## A0A3Q2U0J4, Uncharacterized protein, Gallus gallus

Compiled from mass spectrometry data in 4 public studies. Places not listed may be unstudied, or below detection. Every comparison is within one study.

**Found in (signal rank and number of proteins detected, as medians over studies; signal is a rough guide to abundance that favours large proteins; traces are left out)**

midbrain  #880 of 5800 (1 study)
bursa of Fabricius (Gallus gallus with Reticuloendotheliosis virus)  #2200 of 5600 (1 study)
chondrogenic micromass culture  #2600 of 5900 (1 study)

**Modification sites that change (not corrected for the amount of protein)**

S262+S266 phosphorylation (A0A3Q2U0J4): chicken embryos (blastoderm) | cold storage at 16 °C for 1 day vs fresh | 1.5× higher (n=3)
S262+S266 phosphorylation (A0A3Q2U0J4): chicken embryos (blastoderm) | diapause (cold storage at 16 °C for about a week) vs fresh | 1.5× higher (n=3)
S266 phosphorylation (A0A3Q2U0J4): chicken embryos (blastoderm) | 4 h incubation at 37.8 °C vs diapause | 1.5× higher (n=3)